KIAA0415 – KIAA0415 gene product, Homo sapiens [A4D1Z4]

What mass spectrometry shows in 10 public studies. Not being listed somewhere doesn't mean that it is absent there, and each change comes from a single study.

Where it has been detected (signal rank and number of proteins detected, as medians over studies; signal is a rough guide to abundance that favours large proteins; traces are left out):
- KCNR cells  no. 1600 of 8700 (1 study)
- TIG-3 cells  no. 1400 of 6700 (1 study)
- Mast97 cells  no. 1800 of 8700 (1 study)
- MAST109 cells  no. 1800 of 8700 (1 study)
- HaCaT cells  no. 2200 of 8400 (1 study)
- organotypic epidermis  no. 2600 of 6700 (1 study)
- U-87 MG cells  no. 2800 of 7400 (1 study)
- T2 cells  no. 2400 of 4700 (1 study)
- GAMG cells  no. 3000 of 7000 (2 studies, 1800 to 4200)
- T24 cells  no. 2800 of 5700 (1 study)
- AML cells  no. 2900 of 5700 (1 study)
- gingival fibroblasts (Homo sapiens with Human alphaherpesvirus 1)  no. 3600 of 5200 (1 study)
- HMC3 cells  no. 4900 of 8200 (1 study)